## Streptomyces coelicolor Putative enoyl-coA hydratase (SCO5459)

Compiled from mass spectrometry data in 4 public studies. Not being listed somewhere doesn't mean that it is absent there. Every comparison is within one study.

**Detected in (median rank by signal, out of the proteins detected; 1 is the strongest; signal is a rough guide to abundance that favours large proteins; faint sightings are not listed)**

- cultured cells; #170 of 1900 (4 studies, 140 to 1000)

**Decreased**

- strain 8H1B vs wild type, in Streptomyces coelicolor colonies grown on SFM agar: 1.8× (n=3)
- strain 9H1A vs wild type, in Streptomyces coelicolor colonies grown on SFM agar: 1.9× (n=3)